## RNA helicase (DDX17) in Oryctolagus cuniculus [G1SMY1]

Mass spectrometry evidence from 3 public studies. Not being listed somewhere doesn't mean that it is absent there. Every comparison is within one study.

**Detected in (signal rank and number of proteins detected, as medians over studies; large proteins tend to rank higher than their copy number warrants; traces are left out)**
• heart left ventricle	no. 380 of 4300 (1 study)
• liver (Oryctolagus cuniculus with Rabbit haemorrhagic disease virus)	no. 220 of 1200 (1 study)
• liver	no. 210 of 1100 (1 study)

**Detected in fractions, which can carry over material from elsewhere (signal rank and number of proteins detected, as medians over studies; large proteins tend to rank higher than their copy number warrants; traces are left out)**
• brain, extracellular vesicles	no. 340 of 1600 (1 study)